# At4g30310, FGGY carbohydrate kinase domain-containing protein, Arabidopsis thaliana [AT4G30310]

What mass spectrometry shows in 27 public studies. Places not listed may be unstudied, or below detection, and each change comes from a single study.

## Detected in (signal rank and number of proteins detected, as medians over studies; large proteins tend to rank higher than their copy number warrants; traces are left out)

seed | #1900 of 7800 (1 study)
dry seed | #1400 of 2800 (1 study)
leaf | #1500 of 2700 (6 studies, 530 to 2400)
rosette | #2000 of 3800 (3 studies, 1000 to 2900)
leaf epidermis | #2000 of 3700 (1 study)
seedling | #2300 of 4900 (8 studies, middle half 2000 to 3100)
whole plant | #2500 of 4800 (4 studies, 2100 to 4700)
root | #3800 of 6400 (2 studies, 2500 to 5100)

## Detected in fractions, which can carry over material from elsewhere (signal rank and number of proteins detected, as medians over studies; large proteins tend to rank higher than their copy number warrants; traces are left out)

leaf, ammonium sulfate fraction | #170 of 1300 (1 study)

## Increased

seeds of Arabidopsis thaliana accession Cvi-0 vs seeds of Arabidopsis thaliana accession Col-0; Cvi-0 vs Col-0, imbibed seeds, monosomal fraction: 1.8× (n=3)
seeds of Arabidopsis thaliana accession Cvi-0 vs seeds of Arabidopsis thaliana accession Col-0; Cvi-0 vs Col-0, imbibed seeds, polysomal fraction: 2.3× (n=3)
Arabidopsis thaliana plants; carbon starvation vs control with carbon, in atg5 knockout: 1.7× (n=4)
Arabidopsis thaliana plants; carbon starvation vs control with carbon, in atg8 nine-gene mutant: 1.7× (n=4)

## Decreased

apoplastic fluid from leaves of Arabidopsis thaliana; Albugo candida Nc2 infection (10 days) vs uninfected: 3.2× (n=3)
shoots of 14-day-old Arabidopsis thaliana seedlings grown on MS Gelzan plates; proUBQ10::sfGFP-MfnG (OMY-producing) vs wild type: 1.6× (n=3)